# CTNNA1 (Catenin alpha 1), Chlorocebus sabaeus [A0A0D9RKY1]

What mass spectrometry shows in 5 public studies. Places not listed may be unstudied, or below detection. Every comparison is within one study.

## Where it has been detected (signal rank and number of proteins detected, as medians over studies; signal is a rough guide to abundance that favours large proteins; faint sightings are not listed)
  Vero E6 cells [no. 380 of 5100 (2 studies, 310 to 460)]
  COS-7 cells [no. 490 of 7900 (1 study)]
  Vero E6 cells (Chlorocebus sabaeus with Severe acute respiratory syndrome coronavirus 2) [no. 380 of 4300 (4 studies, 250 to 520)]